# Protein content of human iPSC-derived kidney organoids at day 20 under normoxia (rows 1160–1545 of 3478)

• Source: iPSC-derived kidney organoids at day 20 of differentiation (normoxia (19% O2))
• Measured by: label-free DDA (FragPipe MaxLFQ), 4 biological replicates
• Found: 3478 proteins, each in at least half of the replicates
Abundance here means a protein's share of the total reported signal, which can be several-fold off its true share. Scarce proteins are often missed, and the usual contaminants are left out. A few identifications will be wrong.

1160. PQBP1 — 120 ppm
1161. CYC1 — 120 ppm
1162. EIF3C — 120 ppm
1163. VPS4B — 120 ppm
1164. DDX42 — 120 ppm
1165. NOLC1 — 120 ppm
1166. YTHDF2 — 120 ppm
1167. DNAJA1 — 120 ppm
1168. LRPPRC — 120 ppm
1169. CGN — 120 ppm
1170. LSM5 — 120 ppm
1171. SGSH — 120 ppm
1172. PSMD13 — 120 ppm
1173. WDR5 — 120 ppm
1174. RPL35 — 120 ppm
1175. MTHFD1 — 120 ppm
1176. TPM2 — 120 ppm
1177. USP7 — 120 ppm
1178. SMARCB1 — 120 ppm
1179. KTN1 — 120 ppm
1180. POLR2B — 120 ppm
1181. PGM1 — 120 ppm
1182. DNAJB6 — 120 ppm
1183. SEC23A — 120 ppm
1184. COL14A1 — 120 ppm
1185. DCTN1 — 120 ppm
1186. CNPY3 — 120 ppm
1187. DAD1 — 120 ppm
1188. RPL37A — 120 ppm
1189. NIT2 — 120 ppm
1190. COPB2 — 120 ppm
1191. CLNS1A — 120 ppm
1192. GNG12 — 120 ppm
1193. YLPM1 — 120 ppm
1194. TAGLN2 — 120 ppm
1195. ALDH2 — 120 ppm
1196. GRB2 — 120 ppm
1197. HMGN1 — 120 ppm
1198. IGFBP7 — 120 ppm
1199. SYNPO — 120 ppm
1200. CPNE3 — 120 ppm
1201. CLIC5 — 120 ppm
1202. FLNC — 120 ppm
1203. LMNA — 120 ppm
1204. SUPT6H — 120 ppm
1205. LANCL1 — 120 ppm
1206. KDM1A — 120 ppm
1207. UBQLN4 — 120 ppm
1208. GSTK1 — 120 ppm
1209. CTSZ — 120 ppm
1210. RPS29 — 120 ppm
1211. UBXN7 — 120 ppm
1212. SMU1 — 120 ppm
1213. BZW2 — 120 ppm
1214. GALK1 — 120 ppm
1215. DDX19B — 120 ppm
1216. GART — 120 ppm
1217. PRKAR2A — 120 ppm
1218. DNPEP — 120 ppm
1219. RBM12 — 120 ppm
1220. CISD1 — 120 ppm
1221. DDX46 — 120 ppm
1222. PDLIM5 — 120 ppm
1223. PLPBP — 120 ppm
1224. LRP1 — 120 ppm
1225. UBE2E3 — 110 ppm
1226. NGFR — 110 ppm
1227. SON — 110 ppm
1228. NRDC — 110 ppm, seen in 2 of 4
1229. HSD17B12 — 110 ppm
1230. RCC1 — 110 ppm
1231. PICALM — 110 ppm
1232. RBP1 — 110 ppm
1233. TIA1 — 110 ppm
1234. BGN — 110 ppm
1235. RAB18 — 110 ppm
1236. PCNP — 110 ppm
1237. BCCIP — 110 ppm
1238. COA3 — 110 ppm
1239. PHB2 — 110 ppm
1240. ENO2 — 110 ppm
1241. COX4I1 — 110 ppm
1242. MT-ATP8 — 110 ppm
1243. SMARCA1 — 110 ppm
1244. SELENOH — 110 ppm
1245. GLB1 — 110 ppm
1246. LUC7L3 — 110 ppm
1247. NRAS — 110 ppm
1248. DDRGK1 — 110 ppm
1249. MCRIP1 — 110 ppm
1250. AEBP1 — 110 ppm
1251. PLTP — 110 ppm
1252. DFFA — 110 ppm
1253. DLD — 110 ppm
1254. CSNK2A1 — 110 ppm
1255. RANBP3 — 110 ppm
1256. COPA — 110 ppm
1257. PPP1R8 — 110 ppm
1258. NDUFS6 — 110 ppm
1259. CETN2 — 110 ppm
1260. SLC16A1 — 110 ppm
1261. CYFIP1 — 110 ppm
1262. RBM3 — 110 ppm
1263. APMAP — 110 ppm
1264. PAIP1 — 110 ppm
1265. SUCLG2 — 110 ppm
1266. TWF2 — 110 ppm
1267. CDH1 — 110 ppm
1268. LARS1 — 110 ppm
1269. ATP6V1A — 110 ppm
1270. MYEF2 — 110 ppm
1271. ARL8B — 110 ppm
1272. CSTF2 — 110 ppm
1273. EGFL7 — 110 ppm
1274. MEIS1 — 110 ppm
1275. HACD3 — 110 ppm
1276. PRPS1 — 110 ppm
1277. MYL9 — 110 ppm
1278. GSPT1 — 110 ppm
1279. ELAC2 — 110 ppm
1280. TTLL12 — 110 ppm
1281. EIF3J — 110 ppm
1282. GSS — 110 ppm
1283. SMC3 — 110 ppm
1284. MAP2K4 — 110 ppm
1285. ACLY — 110 ppm
1286. EEF1E1 — 110 ppm
1287. DNAJB1 — 110 ppm
1288. PSMD5 — 110 ppm
1289. SEC31A — 110 ppm
1290. NAMPT — 110 ppm
1291. ZYX — 110 ppm
1292. MESD — 110 ppm
1293. MYDGF — 110 ppm
1294. NAXD — 110 ppm
1295. SLC25A11 — 110 ppm
1296. UBA3 — 110 ppm
1297. GAS2 — 110 ppm
1298. HMGCS1 — 110 ppm
1299. SNRNP40 — 110 ppm
1300. IER3IP1 — 110 ppm
1301. LIMCH1 — 110 ppm
1302. LSM14A — 110 ppm
1303. DCTPP1 — 110 ppm
1304. PPP5C — 110 ppm
1305. TOMM40 — 110 ppm
1306. RBM27 — 110 ppm
1307. PPME1 — 110 ppm
1308. SAP18 — 100 ppm
1309. HUWE1 — 100 ppm
1310. ADD3 — 100 ppm
1311. XRN2 — 100 ppm
1312. TOLLIP — 100 ppm
1313. EIF1AX — 100 ppm
1314. DPP3 — 100 ppm
1315. ARPC5L — 100 ppm
1316. NDUFA2 — 100 ppm
1317. DSC2 — 100 ppm
1318. CHP1 — 100 ppm
1319. MTR — 100 ppm
1320. DDI2 — 100 ppm
1321. FKBP9 — 100 ppm
1322. DYNC1I2 — 100 ppm
1323. SERPINE2 — 100 ppm
1324. SKIC8 — 100 ppm
1325. CCAR1 — 100 ppm
1326. AKR1B1 — 100 ppm
1327. EPB41 — 100 ppm
1328. TOP2B — 100 ppm
1329. ARMT1 — 100 ppm
1330. MFAP1 — 100 ppm
1331. MMAB — 100 ppm
1332. PSMB7 — 100 ppm
1333. LBR — 100 ppm
1334. AP2M1 — 100 ppm
1335. PEX19 — 100 ppm
1336. PIN4 — 100 ppm
1337. LMAN1 — 100 ppm
1338. PBDC1 — 100 ppm
1339. CEP170 — 100 ppm
1340. SFXN1 — 100 ppm
1341. SCPEP1 — 100 ppm
1342. GNPDA1 — 100 ppm
1343. EBF3 — 100 ppm
1344. ARCN1 — 100 ppm
1345. HADHA — 100 ppm
1346. DYNC1LI1 — 100 ppm
1347. TMEM205 — 100 ppm
1348. MOGS — 100 ppm
1349. NDUFB4 — 100 ppm
1350. MTA1 — 100 ppm
1351. SPARC — 100 ppm
1352. ATP6V1F — 100 ppm
1353. RSU1 — 99 ppm
1354. POGZ — 99 ppm
1355. CMPK1 — 99 ppm
1356. LIMA1 — 99 ppm
1357. UQCRQ — 99 ppm
1358. BCL7C — 99 ppm
1359. EMD — 99 ppm
1360. DNM1L — 99 ppm
1361. CHERP — 99 ppm
1362. CPSF7 — 98 ppm
1363. ERLIN2 — 98 ppm
1364. DPF2 — 98 ppm
1365. HDHD5 — 98 ppm
1366. UQCRC2 — 98 ppm
1367. ETF1 — 98 ppm
1368. NDUFA8 — 98 ppm
1369. GGCT — 98 ppm
1370. STAM — 97 ppm
1371. SNW1 — 97 ppm
1372. TES — 97 ppm
1373. TP53I3 — 97 ppm
1374. ANK3 — 97 ppm
1375. BRD3 — 97 ppm
1376. ISOC1 — 96 ppm
1377. PSMD14 — 96 ppm
1378. MRC2 — 96 ppm
1379. FARP1 — 96 ppm
1380. ASPH — 96 ppm
1381. GNAI3 — 96 ppm
1382. POLDIP3 — 96 ppm
1383. CCDC6 — 96 ppm
1384. ATP2A2 — 96 ppm
1385. FXR1 — 96 ppm
1386. SUPT5H — 96 ppm
1387. KPNA4 — 96 ppm
1388. NAPA — 95 ppm
1389. MYCBP — 95 ppm
1390. ATP5MF — 95 ppm
1391. LTBP1 — 95 ppm
1392. STRIP1 — 95 ppm, seen in 3 of 4
1393. TMPO — 95 ppm
1394. PRPF4 — 95 ppm
1395. PDCD4 — 95 ppm
1396. MCTS1 — 95 ppm
1397. PLS3 — 95 ppm
1398. EIF1 — 95 ppm
1399. SART1 — 95 ppm
1400. TCOF1 — 95 ppm
1401. HEXIM1 — 95 ppm
1402. ARID1A — 95 ppm
1403. HPRT1 — 95 ppm
1404. RAP2A — 94 ppm
1405. PDLIM7 — 94 ppm
1406. RNASET2 — 94 ppm
1407. TNKS1BP1 — 94 ppm
1408. NOP58 — 94 ppm
1409. MBNL2 — 94 ppm, seen in 3 of 4
1410. PPP1CC — 94 ppm
1411. USP39 — 93 ppm
1412. MT-CO2 — 93 ppm
1413. EIF3M — 93 ppm
1414. ENOPH1 — 93 ppm
1415. SEC22B — 93 ppm
1416. RBM42 — 93 ppm
1417. HNRNPLL — 93 ppm
1418. STT3B — 93 ppm
1419. IDI1 — 93 ppm
1420. VTA1 — 93 ppm
1421. MKRN2 — 92 ppm
1422. UGP2 — 92 ppm
1423. EIF2S2 — 92 ppm
1424. CPSF1 — 92 ppm
1425. CAST — 92 ppm
1426. NUP62 — 92 ppm
1427. BST2 — 92 ppm
1428. RSL1D1 — 92 ppm
1429. SUGP2 — 92 ppm
1430. MAPK3 — 92 ppm
1431. RRM1 — 91 ppm
1432. SNX3 — 91 ppm
1433. PAK1 — 91 ppm
1434. UBXN4 — 91 ppm
1435. IK — 91 ppm
1436. CA2 — 91 ppm
1437. WDR26 — 91 ppm
1438. CNOT1 — 91 ppm
1439. COPS3 — 91 ppm
1440. RPS27L — 91 ppm
1441. COPB1 — 91 ppm
1442. APOO — 91 ppm
1443. PGM2 — 91 ppm
1444. SF3B5 — 90 ppm
1445. AKAP8L — 90 ppm
1446. LAMTOR1 — 90 ppm
1447. GFPT1 — 90 ppm
1448. AP2B1 — 90 ppm
1449. RNPEP — 90 ppm
1450. CDK2AP1 — 90 ppm
1451. NDUFB10 — 90 ppm
1452. TOMM20 — 90 ppm
1453. UTRN — 90 ppm
1454. KPNA3 — 90 ppm
1455. IPO7 — 90 ppm
1456. LIMS1 — 90 ppm
1457. NOP56 — 90 ppm
1458. PACSIN2 — 90 ppm
1459. SREK1 — 90 ppm
1460. FAM136A — 89 ppm
1461. GNL1 — 89 ppm
1462. SWAP70 — 89 ppm
1463. UCHL3 — 89 ppm
1464. GET3 — 89 ppm
1465. SELENOF — 89 ppm
1466. DLGAP4 — 89 ppm
1467. STRBP — 89 ppm
1468. EIF3D — 89 ppm
1469. TRIR — 89 ppm
1470. MOB1B — 88 ppm
1471. TCEAL3 — 88 ppm
1472. IWS1 — 88 ppm
1473. DYNC1LI2 — 88 ppm
1474. NPTN — 88 ppm
1475. GBE1 — 88 ppm
1476. YBX3 — 88 ppm
1477. DNM2 — 88 ppm
1478. DNAJB11 — 88 ppm
1479. CHTOP — 88 ppm
1480. LARP1 — 88 ppm
1481. CAPN2 — 88 ppm
1482. PDZD11 — 88 ppm, seen in 3 of 4
1483. ATXN2L — 88 ppm
1484. IMPA1 — 88 ppm
1485. DNAJA2 — 87 ppm
1486. POLR2H — 87 ppm
1487. GLYR1 — 87 ppm
1488. CLASP1 — 87 ppm
1489. UQCRC1 — 87 ppm
1490. COPE — 87 ppm
1491. S100A6 — 87 ppm
1492. NUDCD2 — 87 ppm
1493. NUP98 — 87 ppm
1494. EIF2S1 — 87 ppm
1495. GPX4 — 87 ppm
1496. TECR — 87 ppm
1497. PPIG — 87 ppm
1498. GCN1 — 87 ppm
1499. CDK1 — 87 ppm
1500. NPM3 — 87 ppm
1501. ALDH1A2 — 87 ppm
1502. PRCP — 87 ppm
1503. RPS15 — 86 ppm
1504. COPS2 — 86 ppm
1505. MSH6 — 86 ppm
1506. PPIH — 86 ppm
1507. GPD1 — 86 ppm
1508. IARS1 — 86 ppm
1509. BRD4 — 86 ppm
1510. SLC25A1 — 86 ppm
1511. CNP — 86 ppm
1512. PRKACA — 86 ppm
1513. CRK — 86 ppm
1514. RALA — 85 ppm
1515. HEBP2 — 85 ppm
1516. COPS6 — 85 ppm
1517. PPP2R5D — 85 ppm
1518. NIT1 — 85 ppm
1519. AAMDC — 85 ppm
1520. ZFR — 85 ppm
1521. NIPSNAP2 — 85 ppm
1522. MAP2K6 — 85 ppm
1523. RAD50 — 85 ppm
1524. GTF2A1 — 85 ppm
1525. FAHD2A — 85 ppm
1526. SNX6 — 85 ppm
1527. ANXA11 — 84 ppm
1528. ITGAV — 84 ppm
1529. ACYP1 — 84 ppm
1530. JUP — 84 ppm
1531. PDHA1 — 84 ppm
1532. TUBB6 — 84 ppm
1533. EPB41L3 — 84 ppm
1534. ALCAM — 84 ppm
1535. SNX1 — 84 ppm
1536. CAB39 — 84 ppm
1537. TAGLN — 84 ppm
1538. SNX5 — 84 ppm
1539. VPS29 — 83 ppm
1540. BZW1 — 83 ppm
1541. RPL35A — 83 ppm
1542. SMIM20 — 83 ppm
1543. DYNLL2 — 83 ppm
1544. NDRG1 — 83 ppm
1545. ALPK3 — 83 ppm